# 1-alkyl-2-acetylglycerophosphocholine esterase (PAFAH1B2) in Equus caballus

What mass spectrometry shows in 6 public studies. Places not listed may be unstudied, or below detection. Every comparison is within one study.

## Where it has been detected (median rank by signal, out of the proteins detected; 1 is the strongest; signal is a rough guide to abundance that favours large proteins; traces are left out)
- articular cartilage — rank 250 of 3000 (1 study)
- superficial digital flexor tendon — rank 510 of 4600 (1 study)
- common digital extensor tendon — rank 510 of 3800 (1 study)
- deep digital flexor tendon — rank 540 of 3900 (1 study)
- endometrium — rank 700 of 2000 (1 study)
- right atrium — rank 1200 of 3900 (2 studies, 1100 to 1400)
- right ventricle — rank 1500 of 4600 (1 study)
- myofibroblasts — rank 1300 of 3200 (1 study)
- left atrium — rank 1400 of 3800 (2 studies, 1300 to 1600)
- left ventricle — rank 1500 of 3600 (2 studies, 1500 to 1600)